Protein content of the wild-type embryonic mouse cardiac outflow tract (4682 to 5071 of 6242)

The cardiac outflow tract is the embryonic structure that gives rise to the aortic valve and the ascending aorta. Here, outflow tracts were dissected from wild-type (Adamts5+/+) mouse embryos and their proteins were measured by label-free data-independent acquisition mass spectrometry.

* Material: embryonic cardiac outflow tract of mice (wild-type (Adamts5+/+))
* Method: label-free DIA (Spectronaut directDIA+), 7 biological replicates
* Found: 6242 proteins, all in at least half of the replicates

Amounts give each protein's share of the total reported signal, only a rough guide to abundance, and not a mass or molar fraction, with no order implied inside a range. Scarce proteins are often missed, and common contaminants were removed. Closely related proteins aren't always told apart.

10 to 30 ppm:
Abhd10; Abr; Acbd5; Acss1; Actr8; Adck1; Adcy6; Adgre5; Aff4; Agap1; Aifm2; Akt3; Ampd3; Anapc13; Angel2; Aoc3; Ap3s2; Arhgap29; Arhgef6; Arid1b; Arnt; Arsa; Arsb; Atg101; B3gat3; Bcs1l; Bod1; Bola3.
Brap; Bud23; C1qb; Cactin; Cadm1; Cant1; Caskin2; Cavin3; Ccnd2; Ccnh; Ccz1; Cdca2; Cep295; Cers5; Cfi; Chek1; Cisd3; Cnep1r1; Cntfr; Cog6; Col26a1; Commd4; Commd8; Cox16; Crebbp; Creg1; Crybg3; Cwc25.
Cyfip2; D3Ertd751e; D8Ertd738e; Dchs1; Ddx47; Ddx49; Dennd6a; Dnajb12; Dsn1; Eif4e2; Elmod2; Emb; Entpd5; Ephb4; Ercc2; Ercc6l; Etfrf1; Fam120b; Fam234a; Fam76b; Fbxw11; Flrt3; Foxred1; Fuca1; Galt; Gas1; Gfpt2; Glt8d1.
Gnl2; Gnpat; Golm1; Gramd2b; Haus8; Hcfc2; Hdac3; Hdhd3; Hectd3; Hmcn1; Homer2; Iap; Igfbp4; Iigp1; Incenp; Ints12; Ipo13; Itch; Kbtbd11; Kdm5c; Kif20a; Kif3a; Klhdc4; Kmt2b; Lgals7; Lhfpl2; Lix1l; Lmf1.
Lrrc8a; Map2k5; Map3k3; Mapre3; Mark3; Meak7; Med24; Micall1; Mkrn2; Mrpl20; Mrpl33; Myo1e; Mypn; Naa20; Nars2; Natd1; Ncapg2; Nde1; Nelfe; Nol4l; Nol8; Notch2; Notch3; Nr2f6; Nsrp1; Nt5dc3; Nubp2; Oscp1.
Pacs2; Pank2; Pcp4l1; Pde1a; Pdpk1; Peg3; Pf4; Pgs1; Phf8; Phip; Piezo1; Pigo; Pigx; Pkp4; Pla2g15; Plcg2; Plekha7; Plekho2; Pno1; Pop4; Ppil4; Prkacb; Psmg3; Psmg4; Uncharacterized protein C1orf50 homolog (Q5EBG8); UPF0449 protein C19orf25 homolog (Q9D7E4); Rab3il1; Rabgef1.
Rad54l2; Raf1; Ralgapb; Rbsn; Rchy1; Reep3; Rgp1; Ric8b; Rin3; Riok1; Riok3; Ripk3; Rpp38; Rps6ka1; Rrp8; Rtf2; Rybp; Samd4b; Scaf4; Sdsl; Selenom; Septin5; Serinc1; Serinc3; Serpinb1a; Sh3bgrl2; Sil1; Skt.
Slc25a15; Slc2a4; Slc38a10; Slc39a10; Slc39a7; Slc7a1; Smc5; Sntb1; Spata13; Sphkap; Stard5; Stfa1; Stk38; Stxbp2; Sugp2; Taf5; Tbc1d1; Tbc1d5; Tcaf1; Tfeb; Tgfb2; Tgfbrap1; Tgs1; Thnsl2; Thoc7; Tmem132a; Tmem222; Tmem223.
Tmem26; Tor1aip2; Tpmt; Tprg1l; Trappc11; Trappc13; Triap1; Trip4; Trir; Ttl; Tubb3; Ube2j2; Ube2s; Ubr1; Ubxn4; Unc119; Unc119b; Usp25; Vamp4; Vezt; Vill; Vipas39; Vps53; Wdr45; Wdr55; Wdr75; Wipi1; Yif1a.
Zc3h13; Zcchc24; Zfpm1; Znf24; Znf629; Zng1.

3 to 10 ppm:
Abt1; Acvr1; Adam17; Ano10; Armcx1; Atg2b; Atl1; Aven; Bad; Bop1; C1galt1; Cdc37l1; Cdkal1; Cep55; Chchd5; Chd1; Chuk; Cmss1; Cnot6l; Col11a1; Coq4; Coq8b; Cox10; Cwf19l2; Cyth2; Dcaf6; Dennd5b; Dhx33; Dhx8.
Dip2a; Dph2; Egfr; Eif4enif1; Emc10; Epn1; Erg; Exog; Fbxo3; Fn3krp; Gins1; Glrx2; Gnb5; Golm2; Gpam; Gpcpd1; Grk2; Gypc; Hax1; Hira; Hpcal1; Idua; Ints4; Ints9; Kdm4b; Kif22; Lpl; LRWD1; Map2.
Map3k7; Mb21d2; Med16; Mkln1; Mmaa; Mprip; Mrpl48; Mrps25; Msln; Myl11; Nanp; Neo1; Nol10; Nop14; Nsd2; Nsmce1; Nsun6; Nt5e; Nusap1; Odr4; Osbpl2; Pars2; Pcmtd2; Pcyt2; Pdcd2l; Pex3; Phf10; Phyh; Pip4p1.
Pklr; Plvap; Polr1c; Psd3; Pzp; Uncharacterized protein KIAA1143 homolog (Q8K039); Uncharacterized protein C19orf47 homolog (Q8R3Y5); R3hcc1; Rab22a; Rabac1; Rbm33; Rere; Rpp30; Sbf1; Scaf1; Selenos; Slc25a31; Slc38a2; Slc39a6; Smarcd2; Snx8; Spc24; Srf; Sulf1; Synrg; Tasor; Tes; Tle3; Tmem106b.
Tmem186; Tmem260; Tp53bp2; Tpd52l1; Tradd; Ttc33; Tuba4a; Uri1; Usp38; Usp40; Vwf; Wars2; Yeats2; Zeb2; Znf185; Znf609.